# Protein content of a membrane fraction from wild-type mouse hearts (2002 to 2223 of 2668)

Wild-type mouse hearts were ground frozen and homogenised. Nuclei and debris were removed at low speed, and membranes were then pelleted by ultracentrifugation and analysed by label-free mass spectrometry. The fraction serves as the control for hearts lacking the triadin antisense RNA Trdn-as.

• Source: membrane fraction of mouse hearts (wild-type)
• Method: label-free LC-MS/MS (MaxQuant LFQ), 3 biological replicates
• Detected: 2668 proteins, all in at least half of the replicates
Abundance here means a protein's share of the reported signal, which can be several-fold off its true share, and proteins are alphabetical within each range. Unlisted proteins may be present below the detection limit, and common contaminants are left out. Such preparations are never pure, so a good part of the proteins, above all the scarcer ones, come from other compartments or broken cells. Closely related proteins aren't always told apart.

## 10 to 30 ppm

| gene | name | annotated in |
| --- | --- | --- |
| Aak1 | AP2-associated protein kinase 1 | cell membrane and membrane |
| Abat | 4-aminobutyrate aminotransferase, mitochondrial | mitochondrion |
| Abca6 | ATP-binding cassette sub-family A member 6 | Golgi |
| Abcf2 | ATP-binding cassette sub-family F member 2 |  |
| Actn1 | Alpha-actinin-1 | cytoplasm and cytoskeleton |
| Adpgk | ADP-dependent glucokinase | secreted |
| Aga | N(4)-(beta-N-acetylglucosaminyl)-L-asparaginase | lysosome |
| Agpat1 | 1-acyl-sn-glycerol-3-phosphate acyltransferase alpha | endoplasmic reticulum |
| Agpat2 | 1-acyl-sn-glycerol-3-phosphate acyltransferase beta | endoplasmic reticulum |
| Akap13 | A-kinase anchor protein 13 | cytoplasm and cytosol |
| Akap9 | A-kinase anchor protein 9 | Golgi and cytoplasm |
| Aldh9a1 | 4-trimethylaminobutyraldehyde dehydrogenase | cytoplasm and cytosol |
| Aldob | Fructose-bisphosphate aldolase B | cytoplasm and cytosol |
| Alyref/Alyref2 | THO complex subunit 4 | nucleus and cytoplasm |
| Antxr2 | Anthrax toxin receptor 2 | membrane |
| Anxa3 | Annexin A3 |  |
| Anxa4 | Annexin A4 | zymogen granule membrane |
| Ap1m1 | AP-1 complex subunit mu-1 | Golgi and cytoplasmic vesicle |
| Ap3m1 | AP-3 complex subunit mu-1 | Golgi and cytoplasmic vesicle membrane |
| Apip | Methylthioribulose-1-phosphate dehydratase | cytoplasm |
| Apom | Apolipoprotein M | secreted |
| Appl1 | DCC-interacting protein 13-alpha | early endosome membrane and nucleus |
| Arf4 | ADP-ribosylation factor 4 | Golgi and membrane |
| Arfgef2 | Brefeldin A-inhibited guanine nucleotide-exchange protein 2 | cytoplasm and membrane |
| Arhgap1 | Rho GTPase-activating protein 1 | cytoplasm |
| Arl1 | ADP-ribosylation factor-like protein 1 | Golgi and membrane |
| Arpp19/Ensa | cAMP-regulated phosphoprotein 19 | cytoplasm |
| Art4 | Ecto-ADP-ribosyltransferase 4 | membrane and cell membrane |
| Atp13a1 | Endoplasmic reticulum transmembrane helix translocase | endoplasmic reticulum |
| Atp23 | Mitochondrial inner membrane protease ATP23 homolog |  |
| Atp6v0c | V-type proton ATPase 16 kDa proteolipid subunit c | cytoplasmic vesicle and clathrin-coated vesicle membrane |
| Atp6v1h | V-type proton ATPase subunit H | cytoplasmic vesicle and clathrin-coated vesicle membrane |
| Atp9a | Probable phospholipid-transporting ATPase IIA | early endosome membrane and recycling endosome membrane |
| Atpaf1 | ATP synthase mitochondrial F1 complex assembly factor 1 | mitochondrion |
| Bag6 | Large proline-rich protein BAG6 | cytoplasm and cytosol |
| Borcs5 | BLOC-1-related complex subunit 5 | lysosome |
| Bpnt1 | 3'(2'),5'-bisphosphate nucleotidase 1 |  |
| C1qa | Complement C1q subcomponent subunit A | secreted and cell surface |
| Cab39 | Calcium-binding protein 39 | cytoplasm |
| Cald1 | Caldesmon 1 |  |
| Cd59a | CD59A glycoprotein | cell membrane and secreted |
| Cdc37 | Hsp90 co-chaperone Cdc37 | cytoplasm |
| Cdk5rap3 | CDK5 regulatory subunit-associated protein 3 | endoplasmic reticulum and cytoplasm |
| Celf2 | CUGBP Elav-like family member 2 | nucleus and cytoplasm |
| Chmp4b | Charged multivesicular body protein 4b | cytoplasm and cytosol |
| Clta | Clathrin light chain A | cytoplasmic vesicle membrane and membrane |
| Cobl | Protein cordon-bleu | cell membrane and cytoplasm |
| Col18a1 | Collagen alpha-1(XVIII) chain | secreted and extracellular space |
| Copg1 | Coatomer subunit gamma-1 | cytoplasm and cytosol |
| Corin | Atrial natriuretic peptide-converting enzyme | cell membrane and secreted |
| Creld1 | Protein disulfide isomerase Creld1 | membrane |
| Cryzl2 | Quinone oxidoreductase-like protein 2 |  |
| Csde1 | Cold shock domain-containing protein E1 | cytoplasm and stress granule |
| Csnk1a1 | Casein kinase I isoform alpha | cytoplasm and cytoskeleton |
| Ctnna3 | Catenin alpha-3 | cytoplasm and cytoskeleton |
| Ctsz | Cathepsin Z | lysosome |
| Ddx5 | Probable ATP-dependent RNA helicase DDX5 | nucleus and nucleolus |
| Dhx15 | ATP-dependent RNA helicase DHX15 | nucleus and nucleolus |
| Dmac2 | Distal membrane-arm assembly complex protein 2 | mitochondrion |
| Dnajb6 | DnaJ homolog subfamily B member 6 | cytoplasm and perinuclear region |
| Dnajc30 | DnaJ homolog subfamily C member 30, mitochondrial | mitochondrion |
| Dst | Dystonin | cytoplasm and cytoskeleton |
| Dtx3l | E3 ubiquitin-protein ligase DTX3L | cytoplasm and nucleus |
| Dync1li2 | Cytoplasmic dynein 1 light intermediate chain 2 | cytoplasm and cytoskeleton |
| Eif4e3 | Eukaryotic translation initiation factor 4E type 3 |  |
| Epha4 | Ephrin type-A receptor 4 | cell membrane and cell projection |
| Ethe1 | Persulfide dioxygenase ETHE1, mitochondrial | cytoplasm and nucleus |
| Extl2 | Exostosin-like 2 | endoplasmic reticulum |
| F2 | Prothrombin |  |
| Fam3c | Protein FAM3C | secreted and cytoplasmic vesicle |
| Fam98b | Protein FAM98B | nucleus and cytoplasm |
| Fkbp15 | FK506-binding protein 15 | cytoplasm and cell projection |
| Fkbp2 | Peptidyl-prolyl cis-trans isomerase FKBP2 | endoplasmic reticulum |
| Fmnl1 | Formin-like protein 1 | cytoplasm and cell membrane |
| Folr2 | Folate receptor beta | cell membrane |
| Foxred1 | FAD-dependent oxidoreductase domain-containing protein 1 | mitochondrion |
| Fus | RNA-binding protein FUS | nucleus |
| Gars1 | Glycine--tRNA ligase | cytoplasm and mitochondrion |
| Gbp2 | Guanylate-binding protein 2 | cytoplasmic vesicle membrane and Golgi |
| Gdpd1 | Lysophospholipase D GDPD1 | cytoplasm and membrane |
| Git2 | GIT ArfGAP 2 |  |
| Glrx3 | Glutaredoxin-3 | cytoplasm and cytosol |
| Gng10 | Guanine nucleotide-binding protein G(I)/G(S)/G(O) subunit gamma-10 | cell membrane |
| Gosr2 | Golgi SNAP receptor complex member 2 | Golgi and endoplasmic reticulum |
| Gpam | Glycerol-3-phosphate acyltransferase 1, mitochondrial | mitochondrion |
| Gpc4 | Glypican-4 | cell membrane and secreted |
| Grb2 | Growth factor receptor-bound protein 2 | nucleus and cytoplasm |
| Grn | Progranulin | secreted and lysosome |
| H2-Aa | H-2 class II histocompatibility antigen, A-B alpha chain | membrane |
| H2-Eb1 | H-2 class II histocompatibility antigen, I-A beta chain | membrane |
| Hm13 | Signal peptide peptidase | endoplasmic reticulum and membrane |
| Hspa12a | Heat shock 70 kDa protein 12A | cytoplasm and nucleus |
| Il6st | Interleukin-6 receptor subunit beta | cell membrane |
| Itga5 | Integrin alpha-5 | cell membrane and cell junction |
| Itga6 | Integrin alpha-6 | cell membrane |
| Itgam | Integrin alpha-M | cell membrane and membrane raft |
| Itgb2 | Integrin beta-2 | cell membrane and membrane raft |
| Itgb5 | Integrin beta-5 | cell membrane |
| Itih1 | Inter-alpha-trypsin inhibitor heavy chain H1 | secreted |
| Itpa | Inosine triphosphate pyrophosphatase | cytoplasm |
| Jak1 | Tyrosine-protein kinase JAK1 | endomembrane system |
| Jam2 | Junctional adhesion molecule B | cell membrane and cell junction |
| Kank2 | KN motif and ankyrin repeat domain-containing protein 2 | cytoplasm and mitochondrion |
| Kcmf1 | E3 ubiquitin-protein ligase KCMF1 | cytoplasm and late endosome |
| Kctd12 | BTB/POZ domain-containing protein KCTD12 | presynaptic cell membrane and postsynaptic cell membrane |
| Klc1 | Kinesin light chain 1 |  |
| Kras | GTPase KRas | cell membrane and endomembrane system |
| Lactb2 | Endoribonuclease LACTB2 | mitochondrion |
| Lama4 | Laminin subunit alpha-4 | secreted and extracellular space |
| Lgals3bp | Galectin-3-binding protein | secreted and extracellular space |
| Lonp2 | Lon protease homolog 2, peroxisomal | peroxisome |
| Lrrfip2 | Leucine-rich repeat flightless-interacting protein 2 |  |
| Lrrn4 | Leucine-rich repeat neuronal protein 4 | membrane |
| Lsmem1 | Leucine-rich single-pass membrane protein 1 | membrane |
| Lyrm7 | Complex III assembly factor LYRM7 | mitochondrion |
| Map1s | Microtubule-associated protein 1S | nucleus and cytoplasm |
| Mapk3 | Mitogen-activated protein kinase 3 | cytoplasm and nucleus |
| Mblac2 | Acyl-coenzyme A thioesterase MBLAC2 | endoplasmic reticulum and cell membrane |
| Mcam | Cell surface glycoprotein MUC18 | membrane |
| Mkrn2 | E3 ubiquitin-protein ligase makorin-2 | cytoplasm and nucleus |
| Mmab | Corrinoid adenosyltransferase MMAB | mitochondrion |
| Mpst | 3-mercaptopyruvate sulfurtransferase | cytoplasm and mitochondrion |
| Mrps18c | Small ribosomal subunit protein bS18m | mitochondrion |
| Mrps24 | Small ribosomal subunit protein uS3m | mitochondrion |
| Mrps26 | Small ribosomal subunit protein mS26 | mitochondrion |
| Mtap | S-methyl-5'-thioadenosine phosphorylase | cytoplasm and nucleus |
| Mtus1 | Microtubule-associated tumor suppressor 1 homolog | mitochondrion and Golgi |
| Myoz2 | Myozenin-2 | cytoplasm and myofibril |
| Nol3 | Nucleolar protein 3 | cytoplasm and mitochondrion |
| Npepps | Puromycin-sensitive aminopeptidase | cytoplasm and cytosol |
| Nrap | Nebulin-related-anchoring protein |  |
| Nsfl1c | NSFL1 cofactor p47 | nucleus and Golgi |
| Nsun4 | 5-cytosine rRNA methyltransferase NSUN4 | mitochondrion |
| Nudt2 | Bis(5'-nucleosyl)-tetraphosphatase [asymmetrical] |  |
| Otud6b | Deubiquitinase OTUD6B |  |
| P4ha1 | Prolyl 4-hydroxylase subunit alpha-1 | endoplasmic reticulum |
| Pafah1b1 | Platelet-activating factor acetylhydrolase IB subunit beta | cytoplasm and cytoskeleton |
| Pak2 | Serine/threonine-protein kinase PAK 2 | cytoplasm and nucleus |
| Pdgfra | Platelet-derived growth factor receptor alpha | cell membrane and cell projection |
| Pdlim1 | PDZ and LIM domain protein 1 | cytoplasm and cytoskeleton |
| Pdpr | Pyruvate dehydrogenase phosphatase regulatory subunit, mitochondrial | mitochondrion |
| Pea15 | Astrocytic phosphoprotein PEA-15 | cytoplasm |
| Pecr | Peroxisomal trans-2-enoyl-CoA reductase | peroxisome |
| Pex1 | Peroxisomal ATPase PEX1 | cytoplasm and cytosol |
| Pfkfb2 | 6-phosphofructo-2-kinase/fructose-2,6-bisphosphatase 2 |  |
| Pfkp | ATP-dependent 6-phosphofructokinase, platelet type | cytoplasm |
| Plod1 | Procollagen-lysine,2-oxoglutarate 5-dioxygenase 1 | rough endoplasmic reticulum membrane |
| Plpp3 | Phospholipid phosphatase 3 | cell membrane and basolateral cell membrane |
| Pnp | Purine nucleoside phosphorylase | cytoplasm |
| Polrmt | DNA-directed RNA polymerase, mitochondrial | mitochondrion |
| Ppic | Peptidyl-prolyl cis-trans isomerase C | cytoplasm |
| Ppp1r12b | Protein phosphatase 1 regulatory subunit 12B | cytoplasm and cytoskeleton |
| Ppp1r7 | Protein phosphatase 1 regulatory subunit 7 | nucleus |
| Ppp5c | Serine/threonine-protein phosphatase 5 | nucleus and cytoplasm |
| Prrc2a | Protein PRRC2A | cytoplasm and nucleus |
| Prrc2c | Protein PRRC2C | cytoplasm and stress granule |
| Prune1 | Exopolyphosphatase PRUNE1 | cytoplasm and nucleus |
| Psmd5 | 26S proteasome non-ATPase regulatory subunit 5 |  |
| Psme2 | Proteasome activator complex subunit 2 |  |
| Ptcd2 | Pentatricopeptide repeat-containing protein 2, mitochondrial | mitochondrion |
| Ptges3 | Prostaglandin E synthase 3 | cytoplasm |
| Ptma | Prothymosin alpha | nucleus |
| Pyroxd2 | Pyridine nucleotide-disulfide oxidoreductase domain-containing protein 2 |  |
| Qki | KH domain-containing RNA-binding protein QKI | cytoplasm and nucleus |
| Ralgapb | Ral GTPase-activating protein subunit beta |  |
| Rars2 | Probable arginine--tRNA ligase, mitochondrial | mitochondrion |
| Rdh11 | Retinol dehydrogenase 11 | endoplasmic reticulum |
| Rhob | Rho-related GTP-binding protein RhoB | late endosome membrane and cell membrane |
| Rock2 | Rho-associated protein kinase 2 | cytoplasm and cell membrane |
| Rragc/Rragd | Ras-related GTP-binding protein C | cytoplasm and nucleus |
| Sars1 | Serine--tRNA ligase, cytoplasmic | cytoplasm and nucleus |
| Sdf2 | Stromal cell-derived factor 2 | secreted |
| Sec24b | SEC24 homolog B, COPII coat complex component |  |
| Sec24c | Sec24 related gene family, member C (S. cerevisiae) |  |
| Sec31a | Protein transport protein Sec31A | cytoplasm and cytoplasmic vesicle |
| Sec61a1 | Protein transport protein Sec61 subunit alpha isoform 1 | endoplasmic reticulum |
| Sel1l | Protein sel-1 homolog 1 | endoplasmic reticulum |
| Serac1 | Protein SERAC1 | mitochondrion and endoplasmic reticulum |
| Sh3bgr | SH3 domain-binding glutamic acid-rich protein |  |
| Sh3glb2 | Endophilin-B2 | cytoplasm |
| Shank3 | SH3 and multiple ankyrin repeat domains protein 3 | cytoplasm and synapse |
| Sirt2 | NAD-dependent protein deacetylase sirtuin-2 | nucleus and cytoplasm |
| Slc25a34 | Solute carrier family 25 member 34 | mitochondrion |
| Snrpd3 | Small nuclear ribonucleoprotein Sm D3 | cytoplasm and cytosol |
| Snx5 | Sorting nexin-5 | endosome and early endosome |
| Spns1 | Protein spinster homolog 1 | lysosome |
| Sri | Sorcin | cytoplasm and sarcoplasmic reticulum membrane |
| Srsf2 | Serine/arginine-rich splicing factor 2 | nucleus and nucleoplasm |
| Srsf6/Srsf4 | Serine/arginine-rich splicing factor 6 | nucleus |
| St13 | Hsc70-interacting protein | cytoplasm |
| Stau1 | Double-stranded RNA-binding protein Staufen homolog 1 |  |
| Stim1 | Stromal interaction molecule 1 | cell membrane and endoplasmic reticulum |
| Strap | Serine-threonine kinase receptor-associated protein | cytoplasm and nucleus |
| Stx5 | Syntaxin-5 | endoplasmic reticulum and Golgi |
| Stx6 | Syntaxin-6 | Golgi and recycling endosome membrane |
| Taldo1 | Transaldolase | nucleus and cytoplasm |
| Tap1 | Antigen peptide transporter 1 | endoplasmic reticulum |
| Tapt1 | Transmembrane anterior posterior transformation protein 1 | cytoplasm and cytoskeleton |
| Tdrkh | Tudor and KH domain-containing protein | cytoplasm and mitochondrion |
| Tex264 | Testis-expressed protein 264 homolog | endoplasmic reticulum and cytoplasmic vesicle |
| Tfg | PB1 domain-containing protein |  |
| Tjp1 | Tight junction protein 1 | cell membrane and cell junction |
| Tm9sf3 | Transmembrane 9 superfamily member 3 | membrane |
| Tmem106b | Transmembrane protein 106B | late endosome membrane and lysosome |
| Tmod3 | Tropomodulin-3 | cytoplasm and cytoskeleton |
| Tppp3 | Tubulin polymerization-promoting protein family member 3 | cytoplasm and cytoskeleton |
| Trappc12 | Trafficking protein particle complex subunit 12 | endoplasmic reticulum and nucleus |
| Trappc2 | Trafficking protein particle complex subunit 2 | cytoplasm and perinuclear region |
| Trmt112 | Multifunctional methyltransferase subunit TRM112-like protein | nucleus and nucleoplasm |
| Tsg101 | Tumor susceptibility gene 101 protein | cytoplasm and early endosome membrane |
| Tubg1/Tubg2 | Tubulin gamma-1 chain | cytoplasm and cytoskeleton |
| Twf2 | Twinfilin-2 | cytoplasm and cytoskeleton |
| Ufsp2 | Ufm1-specific protease 2 | endoplasmic reticulum and cytoplasm |
| Uso1 | General vesicular transport factor p115 | cytoplasm and cytosol |
| Usp5 | Ubiquitin carboxyl-terminal hydrolase 5 | cytoplasm and stress granule |
| Vac14 | Protein VAC14 homolog | endosome membrane and microsome membrane |
| Vcam1 | Vascular cell adhesion protein 1 | cell membrane and secreted |
| Vps11 | Vacuolar protein sorting-associated protein 11 homolog | late endosome membrane and lysosome |
| Vps13a | Intermembrane lipid transfer protein VPS13A | mitochondrion and endoplasmic reticulum |
| Wars2 | Tryptophan--tRNA ligase, mitochondrial | mitochondrion |
| Wasl | Actin nucleation-promoting factor WASL | cytoplasm and cytoskeleton |
| Xirp1 | Xin actin-binding repeat-containing protein 1 | cell junction and adherens junction |